## Dynamin-type G domain-containing protein (wu:fb80c09) in Danio rerio

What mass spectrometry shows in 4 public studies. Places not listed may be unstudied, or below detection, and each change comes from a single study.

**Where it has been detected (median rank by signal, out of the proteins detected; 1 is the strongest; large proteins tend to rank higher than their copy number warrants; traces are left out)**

  embryo | #530 of 7700 (1 study)
  larval trunk | #490 of 5700 (1 study)
  larva | #570 of 3700 (2 studies, 200 to 940)